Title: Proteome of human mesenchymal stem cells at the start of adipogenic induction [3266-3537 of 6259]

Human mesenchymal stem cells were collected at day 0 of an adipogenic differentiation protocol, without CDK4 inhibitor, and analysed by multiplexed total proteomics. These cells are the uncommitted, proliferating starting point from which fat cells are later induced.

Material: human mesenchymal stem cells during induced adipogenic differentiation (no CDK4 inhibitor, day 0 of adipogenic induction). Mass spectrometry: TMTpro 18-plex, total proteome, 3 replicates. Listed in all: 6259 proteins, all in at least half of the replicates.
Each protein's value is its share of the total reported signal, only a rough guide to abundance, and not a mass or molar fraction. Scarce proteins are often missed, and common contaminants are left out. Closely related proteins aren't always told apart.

RBPMS (RNA-binding protein with multiple splicing): 66 ppm; CTBP1 (C-terminal-binding protein 1): 66 ppm; GUSB (Beta-glucuronidase): 66 ppm; ODF2 (Outer dense fiber protein 2): 66 ppm; OCIAD1 (OCIA domain-containing protein 1): 66 ppm; KIRREL1 (Kin of IRRE-like protein 1): 66 ppm; WDR41 (WD repeat-containing protein 41): 66 ppm; HYPK (Huntingtin-interacting protein K): 66 ppm; TASOR2 (Protein TASOR 2): 66 ppm; ACSF3 (Malonate--CoA ligase ACSF3, mitochondrial): 66 ppm; PRKACA (cAMP-dependent protein kinase catalytic subunit alpha): 66 ppm; SLC2A1 (Solute carrier family 2, facilitated glucose transporter member 1): 66 ppm; CTSZ (Cathepsin Z): 66 ppm; FYTTD1 (UAP56-interacting factor): 66 ppm; PARP10 (Protein mono-ADP-ribosyltransferase PARP10): 66 ppm; OSBPL6 (Oxysterol-binding protein-related protein 6): 66 ppm; NEDD1 (Protein NEDD1): 65 ppm; REEP4 (Receptor expression-enhancing protein 4): 65 ppm; MTA1 (Metastasis-associated protein MTA1): 65 ppm; CACTIN (Splicing factor Cactin): 65 ppm; HEATR3 (HEAT repeat-containing protein 3): 65 ppm; TTF1 (Transcription termination factor 1): 65 ppm; DMAP1 (DNA methyltransferase 1-associated protein 1): 65 ppm; PRKCI (Protein kinase C iota type): 65 ppm; DDX39A (ATP-dependent RNA helicase DDX39A): 65 ppm; TMCO1 (Calcium load-activated calcium channel): 65 ppm; TRAM1 (Translocating chain-associated membrane protein 1): 65 ppm; PSMG4 (Proteasome assembly chaperone 4): 65 ppm; THOC3 (THO complex subunit 3): 65 ppm; WTAP (Pre-mRNA-splicing regulator WTAP): 65 ppm.
ZNF281 (Zinc finger protein 281): 65 ppm; SDE2 (Splicing regulator SDE2): 65 ppm; NFATC4 (Nuclear factor of activated T-cells, cytoplasmic 4): 65 ppm; SLC25A6 (ADP/ATP translocase 3): 65 ppm; SGCE (Epsilon-sarcoglycan): 65 ppm; GID8 (Glucose-induced degradation protein 8 homolog): 65 ppm; RAB5IF (GEL complex subunit OPTI): 65 ppm; ELAC2 (Zinc phosphodiesterase ELAC protein 2): 65 ppm; TMED2 (Transmembrane emp24 domain-containing protein 2): 64 ppm; F8A1 (40-kDa huntingtin-associated protein): 64 ppm; CRK (Adapter molecule crk): 64 ppm; MEMO1 (Protein MEMO1): 64 ppm; ZMPSTE24 (CAAX prenyl protease 1 homolog): 64 ppm; FBXO7 (F-box only protein 7): 64 ppm; GNAI2 (Guanine nucleotide-binding protein G(i) subunit alpha-2): 64 ppm; ANAPC7 (Anaphase-promoting complex subunit 7): 64 ppm; KIAA1191 (Putative monooxygenase p33MONOX): 64 ppm; PLCL2 (Inactive phospholipase C-like protein 2): 64 ppm; CDK9 (Cyclin-dependent kinase 9): 64 ppm; MAP4K5 (Mitogen-activated protein kinase kinase kinase kinase 5): 64 ppm; PDLIM2 (PDZ and LIM domain protein 2): 64 ppm; GUF1 (Translation factor GUF1, mitochondrial): 64 ppm; ATL1 (Atlastin-1): 64 ppm; NDUFA10 (NADH dehydrogenase [ubiquinone] 1 alpha subcomplex subunit 10, mitochondrial): 64 ppm; GBP3 (Guanylate-binding protein 3): 64 ppm; ZNRD2 (Protein ZNRD2): 64 ppm; ATG4C (Cysteine protease ATG4C): 64 ppm; WDR74 (WD repeat-containing protein 74): 64 ppm; ZFP36L1 (mRNA decay activator protein ZFP36L1): 64 ppm; IRAK4 (Interleukin-1 receptor-associated kinase 4): 64 ppm.
TCF20 (Transcription factor 20): 64 ppm; LRSAM1 (E3 ubiquitin-protein ligase LRSAM1): 64 ppm; NDUFB9 (NADH dehydrogenase [ubiquinone] 1 beta subcomplex subunit 9): 64 ppm; FCHSD2 (F-BAR and double SH3 domains protein 2): 64 ppm; LNPK (Endoplasmic reticulum junction formation protein lunapark): 64 ppm; CRNKL1 (Crooked neck-like protein 1): 64 ppm; MRPS12 (Small ribosomal subunit protein uS12m): 64 ppm; TELO2 (Telomere length regulation protein TEL2 homolog): 64 ppm; AMPH (Amphiphysin): 64 ppm; SELENOF (Selenoprotein F): 64 ppm; RBM27 (RNA-binding protein 27): 64 ppm; REXO2 (Oligoribonuclease, mitochondrial): 64 ppm; GMDS (GDP-mannose 4,6 dehydratase): 64 ppm; SETD2 (Histone-lysine N-methyltransferase SETD2): 64 ppm; LRCH1 (Leucine-rich repeat and calponin homology domain-containing protein 1): 64 ppm; INTS15 (Integrator complex subunit 15): 63 ppm; MORF4L2 (Mortality factor 4-like protein 2): 63 ppm; HDDC2 (5'-deoxynucleotidase HDDC2): 63 ppm; FBXO6 (F-box only protein 6): 63 ppm; SPRYD7 (SPRY domain-containing protein 7): 63 ppm; DPM1 (Dolichol-phosphate mannosyltransferase subunit 1): 63 ppm; PLXNA2 (Plexin-A2): 63 ppm; SAP30 (Histone deacetylase complex subunit SAP30): 63 ppm; SENP3 (Sentrin-specific protease 3): 63 ppm; SFN (14-3-3 protein sigma): 63 ppm; GREM1 (Gremlin-1): 63 ppm; DNAJC16 (DnaJ homolog subfamily C member 16): 63 ppm; SMNDC1 (Survival of motor neuron-related-splicing factor 30): 63 ppm; ANTXR1 (Anthrax toxin receptor 1): 63 ppm; MAN1B1 (Endoplasmic reticulum mannosyl-oligosaccharide 1,2-alpha-mannosidase): 63 ppm.
EMC4 (ER membrane protein complex subunit 4): 63 ppm; IL6ST (Interleukin-6 receptor subunit beta): 63 ppm; CSNK1E (Casein kinase I isoform epsilon): 63 ppm; CRIM1 (Cysteine-rich motor neuron 1 protein): 63 ppm; IFIT5 (Interferon-induced protein with tetratricopeptide repeats 5): 63 ppm; CHAMP1 (Chromosome alignment-maintaining phosphoprotein 1): 63 ppm; ATP6V1F (V-type proton ATPase subunit F): 63 ppm; EIF4E (Eukaryotic translation initiation factor 4E): 63 ppm; DR1 (Protein Dr1): 63 ppm; USP19 (Ubiquitin carboxyl-terminal hydrolase 19): 63 ppm; BCS1L (Mitochondrial chaperone BCS1): 63 ppm; DCPS (m7GpppX diphosphatase): 63 ppm; UEVLD (Ubiquitin-conjugating enzyme E2 variant 3): 63 ppm; IFT172 (Intraflagellar transport protein 172 homolog): 63 ppm; LRIG1 (Leucine-rich repeats and immunoglobulin-like domains protein 1): 63 ppm; PHACTR4 (Phosphatase and actin regulator 4): 63 ppm; TMED8 (Protein TMED8): 63 ppm; CCDC92 (Coiled-coil domain-containing protein 92): 63 ppm; UBR7 (Putative E3 ubiquitin-protein ligase UBR7): 63 ppm; KAT8 (Histone acetyltransferase KAT8): 63 ppm; HDDC3 (Guanosine-3',5'-bis(diphosphate) 3'-pyrophosphohydrolase MESH1): 63 ppm; IFT88 (Intraflagellar transport protein 88 homolog): 63 ppm; IRS1 (Insulin receptor substrate 1): 63 ppm; CDK7 (Cyclin-dependent kinase 7): 63 ppm; NT5DC2 (5'-nucleotidase domain-containing protein 2): 62 ppm; TRMU (Mitochondrial tRNA-specific 2-thiouridylase 1): 62 ppm; MCU (Calcium uniporter protein, mitochondrial): 62 ppm; NDUFA12 (NADH dehydrogenase [ubiquinone] 1 alpha subcomplex subunit 12): 62 ppm; STAU2 (Double-stranded RNA-binding protein Staufen homolog 2): 62 ppm; MYCBP (c-Myc-binding protein): 62 ppm.
TLE3 (Transducin-like enhancer protein 3): 62 ppm; RECQL5 (ATP-dependent DNA helicase Q5): 62 ppm; PAM (Peptidyl-glycine alpha-amidating monooxygenase): 62 ppm; CHD7 (Chromodomain-helicase-DNA-binding protein 7): 62 ppm; PLA2G4A (Cytosolic phospholipase A2): 62 ppm; C1GALT1 (Glycoprotein-N-acetylgalactosamine 3-beta-galactosyltransferase 1): 62 ppm; RLF (Zinc finger protein Rlf): 62 ppm; VPS52 (Vacuolar protein sorting-associated protein 52 homolog): 62 ppm; TENM4 (Teneurin-4): 62 ppm; PPP1CA (Serine/threonine-protein phosphatase PP1-alpha catalytic subunit): 62 ppm; BAIAP2 (BAR/IMD domain-containing adapter protein 2): 62 ppm; MRRF (Ribosome-recycling factor, mitochondrial): 62 ppm; NHEJ1 (Non-homologous end-joining factor 1): 62 ppm; PPM1B (Protein phosphatase 1B): 62 ppm; CRACR2A (EF-hand calcium-binding domain-containing protein 4B): 62 ppm; PPP3CC (Serine/threonine-protein phosphatase 2B catalytic subunit gamma isoform): 62 ppm; SCAMP2 (Secretory carrier-associated membrane protein 2): 62 ppm; BLMH (Bleomycin hydrolase): 62 ppm; PIAS3 (E3 SUMO-protein ligase PIAS3): 62 ppm; CYBA (Cytochrome b-245 light chain): 62 ppm; RHBDF1 (Inactive rhomboid protein 1): 62 ppm; ADGRE5 (Adhesion G protein-coupled receptor E5): 62 ppm; GEMIN2 (Gem-associated protein 2): 62 ppm; PHF5A (PHD finger-like domain-containing protein 5A): 62 ppm; TOMM20 (Mitochondrial import receptor subunit TOM20 homolog): 62 ppm; OPLAH (5-oxoprolinase): 62 ppm; RB1 (Retinoblastoma-associated protein): 61 ppm; STIM1 (Stromal interaction molecule 1): 61 ppm; AHCYL2 (Adenosylhomocysteinase 3): 61 ppm; CD47 (Leukocyte surface antigen CD47): 61 ppm.
HDGFL3 (Hepatoma-derived growth factor-related protein 3): 61 ppm; ACBD6 (Acyl-CoA-binding domain-containing protein 6): 61 ppm; MMAA (Methylmalonic aciduria type A protein, mitochondrial): 61 ppm; TBCEL (Tubulin-specific chaperone cofactor E-like protein): 61 ppm; ITSN2 (Intersectin-2): 61 ppm; TP53BP2 (Apoptosis-stimulating of p53 protein 2): 61 ppm; CLU (Clusterin): 61 ppm; ADAMTSL4 (ADAMTS-like protein 4): 61 ppm; TCEA3 (Transcription elongation factor A protein 3): 61 ppm; XIAP (E3 ubiquitin-protein ligase XIAP): 61 ppm; HSPA13 (Heat shock 70 kDa protein 13): 61 ppm; TNFAIP8L3 (Tumor necrosis factor alpha-induced protein 8-like protein 3): 61 ppm; UBAC1 (Ubiquitin-associated domain-containing protein 1): 61 ppm; PELP1 (Proline-, glutamic acid- and leucine-rich protein 1): 61 ppm; SEPHS1 (Selenide, water dikinase 1): 61 ppm; HMCES (Abasic site processing protein HMCES): 61 ppm; RNF113A (E3 ubiquitin-protein ligase RNF113A): 61 ppm; MSRA (Mitochondrial peptide methionine sulfoxide reductase): 61 ppm; MED1 (Mediator of RNA polymerase II transcription subunit 1): 61 ppm; LPIN1 (Phosphatidate phosphatase LPIN1): 61 ppm; RELA (Transcription factor p65): 61 ppm; NTPCR (Cancer-related nucleoside-triphosphatase): 61 ppm; VPS50 (Syndetin): 61 ppm; IRAK3 (Interleukin-1 receptor-associated kinase 3): 61 ppm; RANBP9 (Ran-binding protein 9): 61 ppm; POLR1C (DNA-directed RNA polymerases I and III subunit RPAC1): 61 ppm; BRCA1 (Breast cancer type 1 susceptibility protein): 61 ppm; ARHGAP6 (Rho GTPase-activating protein 6): 61 ppm; CDCP1 (CUB domain-containing protein 1): 61 ppm; NUDT12 (NAD-capped RNA hydrolase NUDT12): 60 ppm.
LONP2 (Lon protease homolog 2, peroxisomal): 60 ppm; SMG8 (Nonsense-mediated mRNA decay factor SMG8): 60 ppm; SYNJ1 (Synaptojanin-1): 60 ppm; SGPL1 (Sphingosine-1-phosphate lyase 1): 60 ppm; WDR26 (WD repeat-containing protein 26): 60 ppm; CYP51A1 (Lanosterol 14-alpha demethylase): 60 ppm; PIGT (GPI-anchor transamidase component PIGT): 60 ppm; UBR1 (E3 ubiquitin-protein ligase UBR1): 60 ppm; PLCB1 (1-phosphatidylinositol 4,5-bisphosphate phosphodiesterase beta-1): 60 ppm; CREBBP (CREB-binding protein): 60 ppm; WBP11 (WW domain-binding protein 11): 60 ppm; CLCN7 (H(+)/Cl(-) exchange transporter 7): 60 ppm; GSR (Glutathione reductase, mitochondrial): 60 ppm; ZNF148 (Zinc finger protein 148): 60 ppm; METTL13 (eEF1A lysine and N-terminal methyltransferase): 60 ppm; MRPS7 (Small ribosomal subunit protein uS7m): 60 ppm; CMSS1 (Protein CMSS1): 60 ppm; PRR14L (Protein PRR14L): 60 ppm; OSTF1 (Osteoclast-stimulating factor 1): 60 ppm; ATF7 (Cyclic AMP-dependent transcription factor ATF-7): 60 ppm; PPP4R3A (Serine/threonine-protein phosphatase 4 regulatory subunit 3A): 60 ppm; PARVB (Beta-parvin): 60 ppm; GRB2 (Growth factor receptor-bound protein 2): 60 ppm; ARID2 (AT-rich interactive domain-containing protein 2): 60 ppm; TMEM87B (Transmembrane protein 87B): 60 ppm; SMARCE1 (SWI/SNF-related matrix-associated actin-dependent regulator of chromatin subfamily E member 1): 60 ppm; RNASEL (2-5A-dependent ribonuclease): 60 ppm; RAB43 (Ras-related protein Rab-43): 60 ppm; CEP78 (Centrosomal protein of 78 kDa): 60 ppm; RAD54B (DNA repair and recombination protein RAD54B): 60 ppm.
CBLB (E3 ubiquitin-protein ligase CBL-B): 60 ppm; CD99L2 (CD99 antigen-like protein 2): 60 ppm; MYO1F (Unconventional myosin-If): 60 ppm; ZMYM3 (Zinc finger MYM-type protein 3): 60 ppm; PCCB (Propionyl-CoA carboxylase beta chain, mitochondrial): 60 ppm; DHDDS (Dehydrodolichyl diphosphate synthase complex subunit DHDDS): 60 ppm; ATE1 (Arginyl-tRNA--protein transferase 1): 60 ppm; DNAJC9 (DnaJ homolog subfamily C member 9): 60 ppm; BABAM1 (BRISC and BRCA1-A complex member 1): 60 ppm; VRK2 (Serine/threonine-protein kinase VRK2): 60 ppm; SBF1 (Myotubularin-related protein 5): 60 ppm; GGA1 (ADP-ribosylation factor-binding protein GGA1): 60 ppm; UBLCP1 (Ubiquitin-like domain-containing CTD phosphatase 1): 60 ppm; PLBD2 (Putative phospholipase B-like 2): 60 ppm; GNA12 (Guanine nucleotide-binding protein subunit alpha-12): 60 ppm; DCTN3 (Dynactin subunit 3): 60 ppm; ARL8A (ADP-ribosylation factor-like protein 8A): 60 ppm; TRMT5 (tRNA (guanine(37)-N(1))-methyltransferase): 59 ppm; GRK2 (Beta-adrenergic receptor kinase 1): 59 ppm; GOLGA1 (Golgin subfamily A member 1): 59 ppm; PEX3 (Peroxisomal biogenesis factor 3): 59 ppm; VLDLR (Very low-density lipoprotein receptor): 59 ppm; PEX14 (Peroxisomal membrane protein PEX14): 59 ppm; NUF2 (Kinetochore protein Nuf2): 59 ppm; WIPI1 (WD repeat domain phosphoinositide-interacting protein 1): 59 ppm; DCBLD2 (Discoidin, CUB and LCCL domain-containing protein 2): 59 ppm; HSPBP1 (Hsp70-binding protein 1): 59 ppm; MICAL3 ([F-actin]-monooxygenase MICAL3): 59 ppm; ATF1 (Cyclic AMP-dependent transcription factor ATF-1): 59 ppm; PIKFYVE (1-phosphatidylinositol 3-phosphate 5-kinase): 59 ppm.
SZT2 (KICSTOR complex protein SZT2): 59 ppm; CXorf38 (Uncharacterized protein CXorf38): 59 ppm; SLU7 (Pre-mRNA-splicing factor SLU7): 59 ppm; MRPL4 (Large ribosomal subunit protein uL4m): 59 ppm; PPP3CA (Protein phosphatase 3 catalytic subunit alpha): 59 ppm; CHEK2 (Serine/threonine-protein kinase Chk2): 59 ppm; CRELD1 (Protein disulfide isomerase CRELD1): 59 ppm; LIMK1 (LIM domain kinase 1): 59 ppm; TRIM5 (Tripartite motif-containing protein 5): 59 ppm; WDR6 (tRNA (34-2'-O)-methyltransferase regulator WDR6): 59 ppm; LIN37 (Protein lin-37 homolog): 59 ppm; INTS6 (Integrator complex subunit 6): 59 ppm; PLD1 (Phospholipase D1): 59 ppm; RSRC1 (Serine/Arginine-related protein 53): 59 ppm; RNF14 (E3 ubiquitin-protein ligase RNF14): 59 ppm; TOX4 (TOX high mobility group box family member 4): 59 ppm; GPAT4 (Glycerol-3-phosphate acyltransferase 4): 59 ppm; RPAP2 (Putative RNA polymerase II subunit B1 CTD phosphatase RPAP2): 59 ppm; ZBTB38 (Zinc finger and BTB domain-containing protein 38): 59 ppm; STK38 (Serine/threonine-protein kinase 38): 59 ppm; LSM12 (Protein LSM12): 59 ppm; NDUFS4 (NADH dehydrogenase [ubiquinone] iron-sulfur protein 4, mitochondrial): 59 ppm; TSSC4 (U5 small nuclear ribonucleoprotein TSSC4): 59 ppm; SOWAHC (Ankyrin repeat domain-containing protein SOWAHC): 59 ppm; TRIM33 (E3 ubiquitin-protein ligase TRIM33): 59 ppm; CD276 (CD276 antigen): 59 ppm; ALG9 (Alpha-1,2-mannosyltransferase ALG9): 59 ppm; KRT19 (Keratin, type I cytoskeletal 19): 59 ppm; TAOK2 (Serine/threonine-protein kinase TAO2): 59 ppm; U2AF1 (Splicing factor U2AF 35 kDa subunit): 59 ppm.
EMC10 (ER membrane protein complex subunit 10): 58 ppm; ARHGDIB (Rho GDP-dissociation inhibitor 2): 58 ppm.